# LOC_Os03g23909 – Os03g0355200 protein in Oryza sativa

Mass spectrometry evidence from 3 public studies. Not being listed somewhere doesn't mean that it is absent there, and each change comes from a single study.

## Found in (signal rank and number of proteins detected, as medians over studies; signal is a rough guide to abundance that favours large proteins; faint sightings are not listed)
leaf (Oryza sativa with Magnaporthe oryzae)  #1300 of 2300 (1 study)
leaf  #2900 of 6200 (3 studies, 1100 to 3400)

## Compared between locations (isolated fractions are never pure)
seed vs leaf — Oryza sativa — 2.7-fold lower (n=3)